== LOC100811968 Translin, Glycine max [I1NAA0] ==

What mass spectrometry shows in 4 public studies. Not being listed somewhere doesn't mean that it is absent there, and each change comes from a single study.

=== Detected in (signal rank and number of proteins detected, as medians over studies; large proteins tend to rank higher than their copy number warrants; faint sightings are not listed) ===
- leaf | rank 2500 of 7200 (1 study)
- radicle | rank 1900 of 3100 (1 study)
- root | rank 2800 of 5500 (1 study)
- seed | rank 2300 of 3500 (1 study)

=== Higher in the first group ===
- flooding (2 days) vs non-flooded, in wild type — roots including hypocotyl of 4-day-old soybean seedlings, cultivar Enrei — 1.5× (n=3)